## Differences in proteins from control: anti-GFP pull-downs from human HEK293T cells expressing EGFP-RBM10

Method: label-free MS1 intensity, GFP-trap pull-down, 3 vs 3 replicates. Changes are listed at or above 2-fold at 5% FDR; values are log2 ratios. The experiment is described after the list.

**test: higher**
{"gene": "RBM12B", "accession": "Q8IXT5", "description": "RNA-binding protein 12B", "log2_fold_change": "+2.9", "replicates_agreeing": "3/3", "q": "2e-05"}
{"gene": "ILF3", "accession": "Q12906", "description": "Interleukin enhancer-binding factor 3", "log2_fold_change": "+1.8", "replicates_agreeing": "3/3", "q": 0.0005}
{"gene": "XRCC5", "accession": "P13010", "description": "X-ray repair cross-complementing protein 5", "log2_fold_change": "+1.8", "replicates_agreeing": "3/3", "q": "8e-05"}
{"gene": "HSPA4", "accession": "P34932", "description": "Heat shock 70 kDa protein 4", "log2_fold_change": "+1.8", "replicates_agreeing": "3/3", "q": 0.003}
{"gene": "HSPH1", "accession": "Q92598", "description": "Heat shock protein 105 kDa", "log2_fold_change": "+1.5", "replicates_agreeing": "3/3", "q": 0.002}
{"gene": "EIF3E", "accession": "P60228", "description": "Eukaryotic translation initiation factor 3 subunit E", "log2_fold_change": "+1.5", "replicates_agreeing": "3/3", "q": 0.001}
{"gene": "H1-4/H1-1", "accession": "P10412", "description": "Histone H1.4", "log2_fold_change": "+1.3", "replicates_agreeing": "3/3", "q": "8e-06"}
{"gene": "RPL30", "accession": "P62888", "description": "Large ribosomal subunit protein eL30", "log2_fold_change": "+1.3", "replicates_agreeing": "3/3", "q": "9e-05"}
{"gene": "HNRNPL", "accession": "P14866", "description": "Heterogeneous nuclear ribonucleoprotein L", "log2_fold_change": "+1.2", "replicates_agreeing": "3/3", "q": "2e-05"}
{"gene": "DHX9", "accession": "Q08211", "description": "ATP-dependent RNA helicase A", "log2_fold_change": "+1.2", "replicates_agreeing": "3/3", "q": "3e-05"}
{"gene": "H3C15/H3-3A/H3C1/…", "accession": "Q71DI3", "description": "Histone H3.2", "log2_fold_change": "+1.2", "replicates_agreeing": "3/3", "q": "2e-05"}
{"gene": "RPS24", "accession": "P62847", "description": "Small ribosomal subunit protein eS24", "log2_fold_change": "+1.1", "replicates_agreeing": "3/3", "q": 0.002}
{"gene": "DDX21", "accession": "Q9NR30", "description": "Nucleolar RNA helicase 2", "log2_fold_change": "+1.0", "replicates_agreeing": "3/3", "q": "2e-05"}
{"gene": "RPL18", "accession": "Q07020", "description": "Large ribosomal subunit protein eL18", "log2_fold_change": "+1.0", "replicates_agreeing": "3/3", "q": 0.0002}

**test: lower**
{"gene": "SF3B2", "protein_id": "Q13435", "protein": "Splicing factor 3B subunit 2", "log2_fold_change": -7.4, "replicates_agreeing": "3/3", "q": "1e-06"}
{"gene": "TFIP11", "protein_id": "Q9UBB9", "protein": "Tuftelin-interacting protein 11", "log2_fold_change": -6.8, "replicates_agreeing": "2/2", "q": "2e-05"}
{"gene": "EWSR1", "protein_id": "Q01844", "protein": "RNA-binding protein EWS", "log2_fold_change": -4.9, "replicates_agreeing": "3/3", "q": "7e-06"}
{"gene": "SF3B3", "protein_id": "Q15393", "protein": "Splicing factor 3B subunit 3", "log2_fold_change": -4.7, "replicates_agreeing": "3/3", "q": "1e-06"}
{"gene": "SNRNP200", "protein_id": "O75643", "protein": "U5 small nuclear ribonucleoprotein 200 kDa helicase", "log2_fold_change": -4.1, "replicates_agreeing": "3/3", "q": "1e-06"}
{"gene": "ZNF638", "protein_id": "Q14966", "protein": "Zinc finger protein 638", "log2_fold_change": -3.4, "replicates_agreeing": "3/3", "q": 0.0009}
{"gene": "SF3B1", "protein_id": "O75533", "protein": "Splicing factor 3B subunit 1", "log2_fold_change": -3.1, "replicates_agreeing": "3/3", "q": "4e-05"}
{"gene": "FUS", "protein_id": "P35637", "protein": "RNA-binding protein FUS", "log2_fold_change": -3.0, "replicates_agreeing": "2/2", "q": 0.0003}
{"gene": "CAPRIN1", "protein_id": "Q14444", "protein": "Caprin-1", "log2_fold_change": -3.0, "replicates_agreeing": "3/3", "q": 0.0007}
{"gene": "KPNB1", "protein_id": "Q14974", "protein": "Importin subunit beta-1", "log2_fold_change": -2.9, "replicates_agreeing": "2/2", "q": 0.0006}
{"gene": "SAP18", "protein_id": "O00422", "protein": "Histone deacetylase complex subunit SAP18", "log2_fold_change": -2.9, "replicates_agreeing": "3/3", "q": 0.006}
{"gene": "SF1", "protein_id": "Q15637", "protein": "Splicing factor 1", "log2_fold_change": -2.7, "replicates_agreeing": "3/3", "q": 0.01}
{"gene": "WDR43", "protein_id": "Q15061", "protein": "WD repeat-containing protein 43", "log2_fold_change": -2.7, "replicates_agreeing": "3/3", "q": 0.0009}
{"gene": "RBM14", "protein_id": "Q96PK6", "protein": "RNA-binding protein 14", "log2_fold_change": -2.5, "replicates_agreeing": "3/3", "q": "9e-07"}
{"gene": "FBXW11", "protein_id": "Q9UKB1", "protein": "F-box/WD repeat-containing protein 11", "log2_fold_change": -2.5, "replicates_agreeing": "3/3", "q": 0.002}
{"gene": "IPO5", "protein_id": "O00410", "protein": "Importin-5", "log2_fold_change": -2.2, "replicates_agreeing": "2/2", "q": 0.01}
{"gene": "DDX17", "protein_id": "Q92841", "protein": "Probable ATP-dependent RNA helicase DDX17", "log2_fold_change": -2.1, "replicates_agreeing": "3/3", "q": "8e-07"}
{"gene": "DHX15", "protein_id": "O43143", "protein": "ATP-dependent RNA helicase DHX15", "log2_fold_change": -2.0, "replicates_agreeing": "3/3", "q": "1e-06"}
{"gene": "UBL5", "protein_id": "Q9BZL1", "protein": "Ubiquitin-like protein 5", "log2_fold_change": -2.0, "replicates_agreeing": "3/3", "q": "6e-05"}
{"gene": "CSE1L", "protein_id": "P55060", "protein": "Exportin-2", "log2_fold_change": -2.0, "replicates_agreeing": "3/3", "q": 0.005}
{"gene": "LMNB1", "protein_id": "P20700", "protein": "Lamin-B1", "log2_fold_change": -2.0, "replicates_agreeing": "3/3", "q": "4e-05"}
{"gene": "EFTUD2", "protein_id": "Q15029", "protein": "116 kDa U5 small nuclear ribonucleoprotein component", "log2_fold_change": -2.0, "replicates_agreeing": "3/3", "q": "7e-06"}
{"gene": "KHDRBS1/KHDRBS2", "protein_id": "Q07666", "protein": "KH domain-containing, RNA-binding, signal transduction-associated protein 1", "log2_fold_change": -2.0, "replicates_agreeing": "3/3", "q": "6e-05"}
{"gene": "SNW1", "protein_id": "Q13573", "protein": "SNW domain-containing protein 1", "log2_fold_change": -2.0, "replicates_agreeing": "3/3", "q": 0.0002}
{"gene": "SMU1", "protein_id": "Q2TAY7", "protein": "WD40 repeat-containing protein SMU1", "log2_fold_change": -1.9, "replicates_agreeing": "3/3", "q": 0.02}
{"gene": "PRPF8", "protein_id": "Q6P2Q9", "protein": "Pre-mRNA-processing-splicing factor 8", "log2_fold_change": -1.9, "replicates_agreeing": "3/3", "q": "3e-06"}
{"gene": "PPIL1", "protein_id": "Q9Y3C6", "protein": "Peptidyl-prolyl cis-trans isomerase-like 1", "log2_fold_change": -1.8, "replicates_agreeing": "3/3", "q": 0.002}
{"gene": "WDR33", "protein_id": "Q9C0J8", "protein": "pre-mRNA 3' end processing protein WDR33", "log2_fold_change": -1.7, "replicates_agreeing": "3/3", "q": 0.02}
{"gene": "DDX1", "protein_id": "Q92499", "protein": "ATP-dependent RNA helicase DDX1", "log2_fold_change": -1.7, "replicates_agreeing": "3/3", "q": 0.002}
{"gene": "SF3B6", "protein_id": "Q9Y3B4", "protein": "Splicing factor 3B subunit 6", "log2_fold_change": -1.7, "replicates_agreeing": "3/3", "q": 0.02}
{"gene": "BUD31", "protein_id": "P41223", "protein": "Protein BUD31 homolog", "log2_fold_change": -1.6, "replicates_agreeing": "3/3", "q": "5e-05"}
{"gene": "CPSF1", "protein_id": "Q10570", "protein": "Cleavage and polyadenylation specificity factor subunit 1", "log2_fold_change": -1.6, "replicates_agreeing": "3/3", "q": 0.01}
{"gene": "NOL11", "protein_id": "Q9H8H0", "protein": "Nucleolar protein 11", "log2_fold_change": -1.6, "replicates_agreeing": "3/3", "q": 0.002}
{"gene": "XAB2", "protein_id": "Q9HCS7", "protein": "Pre-mRNA-splicing factor SYF1", "log2_fold_change": -1.6, "replicates_agreeing": "3/3", "q": 0.007}
{"gene": "YTHDF2", "protein_id": "Q9Y5A9", "protein": "YTH domain-containing family protein 2", "log2_fold_change": -1.6, "replicates_agreeing": "3/3", "q": 0.0001}
{"gene": "SNRPD2", "protein_id": "P62316", "protein": "Small nuclear ribonucleoprotein Sm D2", "log2_fold_change": -1.5, "replicates_agreeing": "3/3", "q": "4e-05"}
{"gene": "TRIM28", "protein_id": "Q13263", "protein": "Transcription intermediary factor 1-beta", "log2_fold_change": -1.5, "replicates_agreeing": "2/2", "q": 0.007}
{"gene": "TCERG1", "protein_id": "O14776", "protein": "Transcription elongation regulator 1", "log2_fold_change": -1.4, "replicates_agreeing": "3/3", "q": 0.007}
{"gene": "EMD", "protein_id": "P50402", "protein": "Emerin", "log2_fold_change": -1.4, "replicates_agreeing": "3/3", "q": 0.0001}
{"gene": "H2AC14/H2AC12/H2AJ/…", "protein_id": "Q99878", "protein": "Histone H2A type 1-J", "log2_fold_change": -1.2, "replicates_agreeing": "3/3", "q": 0.0003}
{"gene": "SNRPA1", "protein_id": "P09661", "protein": "U2 small nuclear ribonucleoprotein A'", "log2_fold_change": -1.2, "replicates_agreeing": "3/3", "q": 0.02}
{"gene": "SNRNP70", "protein_id": "P08621", "protein": "U1 small nuclear ribonucleoprotein 70 kDa", "log2_fold_change": -1.2, "replicates_agreeing": "3/3", "q": 0.04}
{"gene": "HSP90B1", "protein_id": "P14625", "protein": "Endoplasmin", "log2_fold_change": -1.2, "replicates_agreeing": "3/3", "q": 0.002}
{"gene": "ATP1A1", "protein_id": "P05023", "protein": "Sodium/potassium-transporting ATPase subunit alpha-1", "log2_fold_change": -1.1, "replicates_agreeing": "3/3", "q": 0.002}
{"gene": "SNRNP40", "protein_id": "Q96DI7", "protein": "U5 small nuclear ribonucleoprotein 40 kDa protein", "log2_fold_change": -1.0, "replicates_agreeing": "3/3", "q": 0.03}

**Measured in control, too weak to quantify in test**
{"symbol": "PAXBP1", "accession": "Q9Y5B6", "protein": "PAX3- and PAX7-binding protein 1", "replicates_detected": "3/3"}
{"symbol": "SF3A1", "accession": "Q15459", "protein": "Splicing factor 3A subunit 1", "replicates_detected": "3/3"}
{"symbol": "CLASRP", "accession": "Q8N2M8", "protein": "CLK4-associating serine/arginine rich protein", "replicates_detected": "3/3"}
{"symbol": "SF3A2", "accession": "Q15428", "protein": "Splicing factor 3A subunit 2", "replicates_detected": "3/3"}

The comparison: MK1775 300 nM 4 h vs untreated, EGFP-RBM10 pull-down. HEK293T cells expressing EGFP-tagged RBM10, a splicing regulator often mutated in lung adenocarcinoma, were treated with 300 nM MK1775 (adavosertib) for 4 hours or left untreated. RBM10 complexes were then purified with anti-GFP beads. MK1775 inhibits WEE1, the kinase that restrains CDK1 and CDK2 by inhibitory phosphorylation, so blocking it pushes cells into premature mitosis and causes replication stress.

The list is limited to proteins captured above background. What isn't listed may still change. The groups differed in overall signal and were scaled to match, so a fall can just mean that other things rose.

After treatment, RBM10 pulls down much less of the spliceosome, including SF3B and SF3A subunits, U5 snRNP proteins (SNRNP200, PRPF8, EFTUD2) and SF1, although the bait itself is recovered at least as well. The proteins recovered more after treatment include histones, ribosomal proteins and heat-shock chaperones, which commonly bind beads nonspecifically, alongside RNA-binding proteins such as RBM12B, ILF3, HNRNPL and DHX9, and the DNA-repair protein XRCC5. These are changes in co-purification and do not show changes in total protein levels.